## GAS8 (Dynein regulatory complex subunit 4), Homo sapiens

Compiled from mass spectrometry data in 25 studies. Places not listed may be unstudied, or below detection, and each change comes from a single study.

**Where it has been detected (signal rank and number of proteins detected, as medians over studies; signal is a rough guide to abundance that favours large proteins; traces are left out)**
• sperm; rank 1100 of 4000 (7 studies, 340 to 1800)
• nasal epithelium ALI culture (Homo sapiens with Severe acute respiratory syndrome coronavirus 2); rank 1500 of 4300 (1 study)
• nasal epithelium ALI culture; rank 1500 of 4300 (1 study)
• bronchoalveolar lavage fluid; rank 1700 of 4600 (1 study)
• honeycomb cyst airway; rank 2300 of 3500 (1 study)
• RKO cells; rank 4400 of 7400 (1 study)
• iPSC-derived cardiac cells; rank 4600 of 6800 (1 study)
• PC-3 cells; rank 5000 of 7500 (1 study)
• MCF7 cells; rank 5600 of 8300 (1 study)
• A549 cells; rank 5600 of 8200 (1 study)
• SK-MEL-28 cells; rank 6600 of 11000 (1 study)

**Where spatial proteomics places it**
• centrosome; HEK293 cells

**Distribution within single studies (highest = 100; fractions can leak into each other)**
• HCC1937 cells 100, MCF7 cells 100, HCC1954 cells 87, LCC2 cells 82, down to SK-BR-3 cells 48
• HCC1937 cells 100, MDA-MB-453 cells 65, MDA-MB-468 cells 62, MDA-MB-231 cells 52, down to HCC2157 cells 36
• SUP-B15 cells 100, RCH-ACV cells 92, NALM-16 cells 89, A3 cells 75, down to NALM-6 cells 9

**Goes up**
• human HEK293T cells | miR-34a vs negative control siRNA | 1.3× (n=5)

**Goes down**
• human A431 epidermoid carcinoma cells | gefitinib (48 h) vs untreated, both with control siRNA | 1.9× (n=3)
• human A431 epidermoid carcinoma cells | gefitinib (48 h) vs untreated, both with BCL6 siRNA | 1.6× (n=3)
• human HEK cells with inducible His-tagged SPG7 | doxycycline-induced SPG7 E409Q vs uninduced (DMSO) | 2× (n=5)
• early-stage non-small cell lung cancer tumours | large cell carcinoma vs adenocarcinoma | 1.3× (n=22)
• human NCI-H1944 lung adenocarcinoma cells | IFN-γ (48 h) vs no IFN-γ, both with PTP4A1 siRNA | 1.6× (n=3)

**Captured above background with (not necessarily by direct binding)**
• APEX2 proximity-labelling streptavidin pull-downs from human HEK293 Flp-In T-REx cells | APEX2-ULK1 vs APEX2 alone, both with non-targeting siRNA | quantified only in APEX2-ULK1, control siRNA (n=3)
• APEX2 proximity-labelling streptavidin pull-downs from human U2OS Flp-In T-REx cells expressing mitochondria-anchored FRB-FIS1 | APEX2-ULK1 wild type vs APEX2 alone, both tethered to mitochondria | quantified only in ULK1 wild-type (n=3)

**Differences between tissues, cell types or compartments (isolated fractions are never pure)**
• laser-microdissected epithelial cells from human fallopian tube lesions and high-grade serous carcinoma | FOXJ1-positive vs FOXJ1-negative epithelium | 1.8× higher (n=25)